## PIP2 40:4

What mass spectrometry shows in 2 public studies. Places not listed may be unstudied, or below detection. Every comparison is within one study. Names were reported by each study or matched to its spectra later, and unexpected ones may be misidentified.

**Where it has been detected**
A549-ACE2 cells (Homo sapiens) — 1 study
cerebral cortex (Mus musculus) — 1 study
embryonic brain hemisphere (Mus musculus) — 1 study

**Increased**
Mboat7 knockout vs heterozygous, at E11.5 [embryonic brain cortex of C57BL/6N mice]: 3.5-fold (n=3)
Mboat7 knockout vs heterozygous, at E12.5 [embryonic brain cortex of C57BL/6N mice]: 2.8-fold (n=3)
neural-specific (Sox1-Cre) Mboat7 knockout vs Sox1-Cre heterozygous, at E12.5 [embryonic brain cortex of C57BL/6N mice]: 2.5-fold (n=4)
Mboat7 knockout vs heterozygous, at E13.5 [embryonic brain cortex of C57BL/6N mice]: 3.9-fold (n=6)
neural-specific (Sox1-Cre) Mboat7 knockout vs Sox1-Cre heterozygous, at E13.5 [embryonic brain cortex of C57BL/6N mice]: 4.3-fold (n=3)